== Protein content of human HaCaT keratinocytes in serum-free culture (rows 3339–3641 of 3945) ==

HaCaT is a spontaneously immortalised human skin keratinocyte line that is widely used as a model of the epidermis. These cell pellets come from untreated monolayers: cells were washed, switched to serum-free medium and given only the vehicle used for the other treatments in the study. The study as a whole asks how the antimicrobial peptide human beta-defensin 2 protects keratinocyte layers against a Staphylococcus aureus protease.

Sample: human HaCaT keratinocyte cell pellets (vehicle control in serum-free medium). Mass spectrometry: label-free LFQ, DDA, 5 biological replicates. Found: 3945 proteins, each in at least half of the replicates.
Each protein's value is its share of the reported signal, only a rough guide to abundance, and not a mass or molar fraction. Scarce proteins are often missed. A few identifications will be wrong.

rank	gene	name	abundance (ppm)
3339	NMNAT1	Nicotinamide/nicotinic acid mononucleotide adenylyltransferase 1	5
3340	DIMT1	Dimethyladenosine transferase	5
3341	IFITM3	Interferon-induced transmembrane protein 3	5
3342	ACSF3	Malonate--CoA ligase ACSF3, mitochondrial	4.9
3343	RNF114	E3 ubiquitin-protein ligase RNF114	4.9
3344	PTP4A2	Protein tyrosine phosphatase type IVA 2	4.9
3345	CASP7	Caspase-7	4.9
3346	OSBPL9	Oxysterol-binding protein-related protein 9	4.9
3347	MDC1	Mediator of DNA damage checkpoint protein 1	4.9
3348	FLAD1	FAD synthase	4.9
3349	EPN2	Epsin-2	4.9
3350	GPATCH8	G patch domain-containing protein 8	4.9
3351	C12orf57	Protein C10	4.9
3352	UBR2	E3 ubiquitin-protein ligase UBR2	4.9
3353	CENPV	Centromere protein V	4.8
3354	ALPG	Alkaline phosphatase, germ cell type	4.8
3355	WARS2	Tryptophan--tRNA ligase, mitochondrial	4.8
3356	AKT1	RAC-alpha serine/threonine-protein kinase	4.8
3357	PSMG2	Proteasome assembly chaperone 2	4.8
3358	GNG10	Guanine nucleotide-binding protein G(I)/G(S)/G(O) subunit gamma-10	4.8
3359	TAB1	TGF-beta-activated kinase 1 and MAP3K7-binding protein 1	4.8
3360	SAP30BP	SAP30-binding protein	4.8
3361	CARD19	Caspase recruitment domain-containing protein 19	4.8
3362	COMMD3	COMM domain-containing protein 3	4.8
3363	PEX14	Peroxisomal membrane protein PEX14	4.8
3364	RAB9A/RAB9B	Ras-related protein Rab-9A	4.8
3365	SPOUT1	28S rRNA (uridine-N(3))-methyltransferase	4.8
3366	CLEC2B	C-type lectin domain family 2 member B	4.7
3367	HGH1	Protein HGH1 homolog	4.7
3368	LYPLAL1	Lysophospholipase-like protein 1	4.7
3369	TCEA3	Transcription elongation factor A protein 3	4.7
3370	ADI1	Acireductone dioxygenase	4.7
3371	METTL26	Methyltransferase-like 26	4.7
3372	SSU72	RNA polymerase II subunit A C-terminal domain phosphatase SSU72	4.7
3373	TIA1	Cytotoxic granule associated RNA binding protein TIA1	4.7
3374	PRPF38B	Pre-mRNA-splicing factor 38B	4.7
3375	TMEM223	Transmembrane protein 223	4.7
3376	MAOB	Amine oxidase [flavin-containing] B	4.7
3377	INTS3	Integrator complex subunit 3	4.7
3378	COX7A2L	Cytochrome c oxidase subunit 7A2-like, mitochondrial	4.7
3379	PDXDC1/PDXDC2P	Pyridoxal-dependent decarboxylase domain-containing protein 1	4.7
3380	CWF19L1	CWF19-like protein 1	4.7
3381	PREB	Guanine nucleotide-exchange factor SEC12	4.7
3382	USP28	Ubiquitin carboxyl-terminal hydrolase 28	4.7
3383	WDR47	WD repeat-containing protein 47	4.7
3384	MED10	Mediator of RNA polymerase II transcription subunit 10	4.6
3385	POLR1G	DNA-directed RNA polymerase I subunit RPA34	4.6
3386	TRAPPC3	Trafficking protein particle complex subunit 3	4.6
3387	MRGBP	MRG/MORF4L-binding protein	4.6
3388	UTP20	Small subunit processome component 20 homolog	4.6
3389	SYTL4	Synaptotagmin-like protein 4	4.6
3390	CAMSAP3	Calmodulin-regulated spectrin-associated protein 3	4.5
3391	SEC14L2	SEC14-like protein 2	4.5
3392	MRTFB	Myocardin-related transcription factor B	4.5
3393	FOXRED1	FAD-dependent oxidoreductase domain-containing protein 1	4.5
3394	GNS	N-acetylglucosamine-6-sulfatase	4.5
3395	HS1BP3	HCLS1-binding protein 3	4.5
3396	TMCO1	Calcium load-activated calcium channel	4.5
3397	LCLAT1	Lysocardiolipin acyltransferase 1	4.5
3398	ZNRF2	E3 ubiquitin-protein ligase ZNRF2	4.5
3399	LARP4B	La-related protein 4B	4.5
3400	NCOA3	Nuclear receptor coactivator 3	4.5
3401	KIF4A/KIF4B	Chromosome-associated kinesin KIF4A	4.5
3402	CDKN2B	Cyclin-dependent kinase 4 inhibitor B	4.4
3403	PRCP	Lysosomal Pro-X carboxypeptidase	4.4
3404	MARCHF5	E3 ubiquitin-protein ligase MARCHF5	4.4
3405	MOCS3	Adenylyltransferase and sulfurtransferase MOCS3	4.4
3406	PI3	Elafin	4.4
3407	SCO2	Protein SCO2 homolog, mitochondrial	4.4
3408	CPSF4	Cleavage and polyadenylation specificity factor subunit 4	4.4
3409	RPP38	Ribonuclease P protein subunit p38	4.4
3410	CERT1	Ceramide transfer protein	4.4
3411	PAM16	Mitochondrial import inner membrane translocase subunit TIM16	4.4
3412	ITSN1	Intersectin-1	4.4
3413	DNAJB4	DnaJ homolog subfamily B member 4	4.4
3414	IGF1R	Insulin-like growth factor 1 receptor	4.4
3415	CEACAM5	Cell adhesion molecule CEACAM5	4.4
3416	NAPG	Gamma-soluble NSF attachment protein	4.4
3417	RPL26L1	Ribosomal protein uL24-like	4.4
3418	WDFY1	WD repeat and FYVE domain-containing protein 1	4.3
3419	SLC27A3	Long-chain fatty acid transport protein 3	4.3
3420	NUDT4/NUDT4B/NUDT11/…	Diphosphoinositol polyphosphate phosphohydrolase 2	4.3
3421	CHEK2	Serine/threonine-protein kinase Chk2	4.3
3422	UBE4A	Ubiquitin conjugation factor E4 A	4.3
3423	VPS51	Vacuolar protein sorting-associated protein 51 homolog	4.3
3424	RBM33	RNA-binding protein 33	4.3
3425	NBAS	NBAS subunit of NRZ tethering complex	4.3
3426	MPDU1	Mannose-P-dolichol utilization defect 1 protein	4.3
3427	TFCP2	Alpha-globin transcription factor CP2	4.3
3428	RBFOX3/RBFOX2/RBFOX1	RNA binding protein fox-1 homolog 3	4.3
3429	RPIA	Ribose-5-phosphate isomerase	4.3
3430	PALLD	Palladin	4.3
3431	FYB1	FYN-binding protein 1	4.3
3432	SUDS3	Sin3 histone deacetylase corepressor complex component SDS3	4.3
3433	TRIM33	E3 ubiquitin-protein ligase TRIM33	4.3
3434	AAR2	Protein AAR2 homolog	4.3
3435	RBM7	RNA-binding protein 7	4.3
3436	BASP1	Brain acid soluble protein 1	4.3
3437	PTPN12	Tyrosine-protein phosphatase non-receptor type 12	4.3
3438	PTPN2	Tyrosine-protein phosphatase non-receptor type 2	4.2
3439	GNA11	Guanine nucleotide-binding protein subunit alpha-11	4.2
3440	NCEH1	Neutral cholesterol ester hydrolase 1	4.2
3441	MZT2A/MZT2B	Mitotic-spindle organizing protein 2A	4.2
3442	NSRP1	Nuclear speckle splicing regulatory protein 1	4.2
3443	GINS3	DNA replication complex GINS protein PSF3	4.2
3444	CDH13	Cadherin-13	4.2
3445	TLE5	TLE family member 5	4.2
3446	TXNRD1	Thioredoxin reductase 1, cytoplasmic	4.2
3447	POLR3D	DNA-directed RNA polymerase III subunit RPC4	4.2
3448	NUDT19	Acyl-coenzyme A diphosphatase NUDT19	4.2
3449	CWF19L2	CWF19-like protein 2	4.2
3450	ZZEF1	Zinc finger ZZ-type and EF-hand domain-containing protein 1	4.2
3451	POLB	DNA polymerase beta	4.2
3452	TBCD	Tubulin-specific chaperone D	4.2
3453	PCCA	Propionyl-CoA carboxylase alpha chain, mitochondrial	4.1
3454	CHAMP1	Chromosome alignment-maintaining phosphoprotein 1	4.1
3455	MT1E	Metallothionein-1E	4.1
3456	ARFGEF2	Brefeldin A-inhibited guanine nucleotide-exchange protein 2	4.1
3457	SNF8	Vacuolar-sorting protein SNF8	4.1
3458	MLKL	Mixed lineage kinase domain-like protein	4.1
3459	SPRR2E/SPRR2A	Small proline-rich protein 2E	4.1
3460	ACP2	Lysosomal acid phosphatase	4.1
3461	DMAC2L	ATP synthase subunit s, mitochondrial	4.1
3462	HAX1	HCLS1-associated protein X-1	4.1
3463	CDK13	Cyclin-dependent kinase 13	4.1
3464	CDK12	Cyclin-dependent kinase 12	4.1
3465	DIS3L2	DIS3-like exonuclease 2	4.1
3466	PPIC	Peptidyl-prolyl cis-trans isomerase C	4.1
3467	SAP130	Histone deacetylase complex subunit SAP130	4.1
3468	DDX51	ATP-dependent RNA helicase DDX51	4.1
3469	CIB1	Calcium and integrin-binding protein 1	4.1
3470	CNOT9	CCR4-NOT transcription complex subunit 9	4
3471	C8orf82	UPF0598 protein C8orf82	4
3472	DHRS3	Short-chain dehydrogenase/reductase 3	4
3473	AP2S1	AP-2 complex subunit sigma	4
3474	SCAF1	Splicing factor, arginine/serine-rich 19	4
3475	DRG2	Developmentally-regulated GTP-binding protein 2	4
3476	CRELD2	Protein disulfide isomerase CRELD2	4
3477	MAP4K4	Mitogen-activated protein kinase kinase kinase kinase 4	4
3478	PNPLA4	Patatin-like phospholipase domain-containing protein 4	4
3479	GRK2	Beta-adrenergic receptor kinase 1	4
3480	AIDA	Axin interactor, dorsalization-associated protein	4
3481	MRPS2	Small ribosomal subunit protein uS2m	4
3482	ASCC2	Activating signal cointegrator 1 complex subunit 2	4
3483	BABAM2	BRISC and BRCA1-A complex member 2	4
3484	EP300	Histone acetyltransferase p300	4
3485	PARP14	Protein mono-ADP-ribosyltransferase PARP14	4
3486	ESF1	ESF1 homolog	3.9
3487	SAMD1	Sterile alpha motif domain-containing protein 1	3.9
3488	PRORP	Mitochondrial ribonuclease P catalytic subunit	3.9
3489	TRIP13	Pachytene checkpoint protein 2 homolog	3.9
3490	DCAF13	DDB1- and CUL4-associated factor 13	3.9
3491	LSM3	U6 snRNA-associated Sm-like protein LSm3	3.9
3492	UPF3B	Regulator of nonsense transcripts 3B	3.9
3493	DHCR7	7-dehydrocholesterol reductase	3.9
3494	TXNL4A	Thioredoxin-like protein 4A	3.9
3495	PRAG1	Inactive tyrosine-protein kinase PRAG1	3.9
3496	ACY1	Aminoacylase-1	3.9
3497	MPHOSPH6	M-phase phosphoprotein 6	3.9
3498	ACADS	Short-chain specific acyl-CoA dehydrogenase, mitochondrial	3.9
3499	PPP1R3D	Protein phosphatase 1 regulatory subunit 3D	3.9
3500	LEO1	RNA polymerase-associated protein LEO1	3.9
3501	RPP30	Ribonuclease P protein subunit p30	3.9
3502	WASHC4	WASH complex subunit 4	3.9
3503	ARHGEF37	Rho guanine nucleotide exchange factor 37	3.9
3504	IMP4	U3 small nucleolar ribonucleoprotein protein IMP4	3.9
3505	GAK	Cyclin-G-associated kinase	3.9
3506	NUDCD3	NudC domain-containing protein 3	3.9
3507	CDC27	Cell division cycle protein 27 homolog	3.9
3508	MTOR	Serine/threonine-protein kinase mTOR	3.8
3509	TOR1A	Torsin-1A	3.8
3510	SORBS3	Vinexin	3.8
3511	PIH1D1	PIH1 domain-containing protein 1	3.8
3512	SYF2	Pre-mRNA-splicing factor SYF2	3.8
3513	EPS8	Epidermal growth factor receptor kinase substrate 8	3.8
3514	SPART	Spartin	3.8
3515	TNRC6B	Trinucleotide repeat-containing gene 6B protein	3.8
3516	DNMT1	DNA (cytosine-5)-methyltransferase 1	3.8
3517	DUSP14	Dual specificity protein phosphatase 14	3.8
3518	PALMD	Palmdelphin	3.8
3519	PAIP1	Polyadenylate-binding protein-interacting protein 1	3.7
3520	CTSV	Cathepsin L2	3.7
3521	VIPAS39	Spermatogenesis-defective protein 39 homolog	3.7
3522	ARHGAP32	Rho GTPase-activating protein 32	3.7
3523	TM9SF3	Transmembrane 9 superfamily member 3	3.7
3524	H3-3A	Histone H3.3	3.7
3525	RFC1	Replication factor C subunit 1	3.7
3526	M6PR	Cation-dependent mannose-6-phosphate receptor	3.7
3527	ECHDC3	Enoyl-CoA hydratase domain-containing protein 3, mitochondrial	3.7
3528	PCIF1	mRNA (2'-O-methyladenosine-N(6)-)-methyltransferase	3.7
3529	SEC24B	Protein transport protein Sec24B	3.7
3530	MMTAG2	Multiple myeloma tumor-associated protein 2	3.7
3531	DDX31	ATP-dependent DNA helicase DDX31	3.6
3532	PRKD2	Serine/threonine-protein kinase D2	3.6
3533	TAF7	Transcription initiation factor TFIID subunit 7	3.6
3534	LRRFIP2	Leucine-rich repeat flightless-interacting protein 2	3.6
3535	RANBP10	Ran-binding protein 10	3.6
3536	CTNNBIP1	Beta-catenin-interacting protein 1	3.6
3537	CYTH2/CYTH3	Cytohesin-2	3.6
3538	NAA35	N-alpha-acetyltransferase 35, NatC auxiliary subunit	3.6
3539	BABAM1	BRISC and BRCA1-A complex member 1	3.6
3540	STT3B	Dolichyl-diphosphooligosaccharide--protein glycosyltransferase subunit STT3B	3.6
3541	CHMP6	Charged multivesicular body protein 6	3.6
3542	PTMS	Parathymosin	3.6
3543	COPS7B	COP9 signalosome complex subunit 7b	3.6
3544	MSL1	Male-specific lethal 1 homolog	3.6
3545	KIF13A	Kinesin-like protein KIF13A	3.6
3546	NCK2	Cytoplasmic protein NCK2	3.6
3547	LIMS1	LIM and senescent cell antigen-like-containing domain protein 1	3.6
3548	FMC1	Protein FMC1 homolog	3.5
3549	ARMC6	Armadillo repeat-containing protein 6	3.5
3550	RBM47	RNA-binding protein 47	3.5
3551	STEAP4	Metalloreductase STEAP4	3.5
3552	PPP1R9B	Neurabin-2	3.5
3553	ABCB7	Iron-sulfur clusters transporter ABCB7, mitochondrial	3.5
3554	PHC3	Polyhomeotic-like protein 3	3.5
3555	RCL1	RNA 3'-terminal phosphate cyclase-like protein	3.5
3556	PIGK	GPI-anchor transamidase	3.5
3557	NSL1	Kinetochore-associated protein NSL1 homolog	3.5
3558	MAX	Protein max	3.5
3559	NHERF2	Na(+)/H(+) exchange regulatory cofactor NHE-RF2	3.5
3560	NDUFB2	NADH dehydrogenase [ubiquinone] 1 beta subcomplex subunit 2, mitochondrial	3.5
3561	XRCC4	DNA repair protein XRCC4	3.5
3562	EMC4	ER membrane protein complex subunit 4	3.5
3563	KIF1C	Kinesin-like protein KIF1C	3.4
3564	MRM3	rRNA methyltransferase 3, mitochondrial	3.4
3565	ATXN2	Ataxin-2	3.4
3566	ABRAXAS2	BRISC complex subunit Abraxas 2	3.4
3567	OXSM	3-oxoacyl-[acyl-carrier-protein] synthase, mitochondrial	3.4
3568	CERS6/CERS5	Ceramide synthase 6	3.4
3569	TJAP1	Tight junction-associated protein 1	3.4
3570	DSN1	Kinetochore-associated protein DSN1 homolog	3.4
3571	SMARCA2	SWI/SNF-related matrix-associated actin-dependent regulator of chromatin subfamily A member 2	3.4
3572	ATP2C1	Calcium-transporting ATPase type 2C member 1	3.4
3573	STAG1	Cohesin subunit SA-1	3.4
3574	LIPA	Lysosomal acid lipase/cholesteryl ester hydrolase	3.4
3575	LPCAT4	Lysophospholipid acyltransferase LPCAT4	3.4
3576	MAGED2	Melanoma-associated antigen D2	3.4
3577	PTGR3	Prostaglandin reductase 3	3.4
3578	URM1	Ubiquitin-related modifier 1	3.4
3579	NLRX1	NLR family member X1	3.4
3580	CWC22	Pre-mRNA-splicing factor CWC22 homolog	3.4
3581	MAN2B1	Lysosomal alpha-mannosidase	3.4
3582	PTPRS	Receptor-type tyrosine-protein phosphatase S	3.4
3583	PIGG	GPI ethanolamine phosphate transferase 2, catalytic subunit	3.4
3584	CCDC43	Coiled-coil domain-containing protein 43	3.4
3585	OSBPL2	Oxysterol-binding protein-related protein 2	3.4
3586	SRR	Serine racemase	3.4
3587	MIS12	Protein MIS12 homolog	3.4
3588	CWC25	Pre-mRNA-splicing factor CWC25 homolog	3.3
3589	PDCL3	Phosducin-like protein 3	3.3
3590	HLA-F	HLA class I histocompatibility antigen, alpha chain F	3.3
3591	TCF25	Ribosome quality control complex subunit TCF25	3.3
3592	APOL2	Apolipoprotein L2	3.3
3593	JMJD6	Bifunctional arginine demethylase and lysyl-hydroxylase JMJD6	3.3
3594	NECTIN2	Nectin-2	3.3
3595	ARL6IP4	ADP-ribosylation factor-like protein 6-interacting protein 4	3.3
3596	USP3	Ubiquitin carboxyl-terminal hydrolase 3	3.3
3597	MSH3	DNA mismatch repair protein Msh3	3.3
3598	PUDP	Pseudouridine-5'-phosphatase	3.3
3599	ABCC5	ATP-binding cassette sub-family C member 5	3.3
3600	DICER1	Endoribonuclease Dicer	3.3
3601	ORC3	Origin recognition complex subunit 3	3.3
3602	PPM1F	Protein phosphatase 1F	3.3
3603	COG3	Conserved oligomeric Golgi complex subunit 3	3.3
3604	GLE1	mRNA export factor GLE1	3.3
3605	NKAP	NF-kappa-B-activating protein	3.3
3606	PHACTR4	Phosphatase and actin regulator 4	3.2
3607	CMSS1	Protein CMSS1	3.2
3608	CCDC137	Coiled-coil domain-containing protein 137	3.2
3609	HDDC2	5'-deoxynucleotidase HDDC2	3.2
3610	C11orf68	UPF0696 protein C11orf68	3.2
3611	TFB1M	Dimethyladenosine transferase 1, mitochondrial	3.2
3612	GLB1	Beta-galactosidase	3.2
3613	VPS26B	Vacuolar protein sorting-associated protein 26B	3.2
3614	RBM42	RNA-binding protein 42	3.2
3615	GOLGA1	Golgin subfamily A member 1	3.2
3616	AGPAT5	1-acyl-sn-glycerol-3-phosphate acyltransferase epsilon	3.2
3617	UNC119B	Protein unc-119 homolog B	3.2
3618	HRAS	GTPase HRas	3.2
3619	TRPT1	tRNA 2'-phosphotransferase 1	3.2
3620	EPB41	Protein 4.1	3.2
3621	RPAP1	RNA polymerase II-associated protein 1	3.2
3622	ARHGAP12	Rho GTPase-activating protein 12	3.1
3623	WBP4	WW domain-binding protein 4	3.1
3624	MAPK8/MAPK10	Mitogen-activated protein kinase 8	3.1
3625	CTDP1	RNA polymerase II subunit A C-terminal domain phosphatase	3.1
3626	ALDH1B1	Aldehyde dehydrogenase X, mitochondrial	3.1
3627	AASDHPPT	L-aminoadipate-semialdehyde dehydrogenase-phosphopantetheinyl transferase	3.1
3628	SNAPIN	SNARE-associated protein Snapin	3.1
3629	ARL6IP5	PRA1 family protein 3	3.1
3630	STX3	Syntaxin-3	3.1
3631	OSBPL11/OSBPL10	Oxysterol-binding protein-related protein 11	3.1
3632	IGFBP6	Insulin-like growth factor-binding protein 6	3.1
3633	DCTN6	Dynactin subunit 6	3.1
3634	METTL16	RNA N(6)-adenosine-methyltransferase METTL16	3.1
3635	IRGQ	Immunity-related GTPase family Q protein	3
3636	ZNF706	Zinc finger protein 706	3
3637	AAAS	Aladin	3
3638	CYP2S1	Cytochrome P450 2S1	3
3639	SMC1B	Structural maintenance of chromosomes protein 1B	3
3640	AFTPH	Aftiphilin	3
3641	NBN	Nibrin	3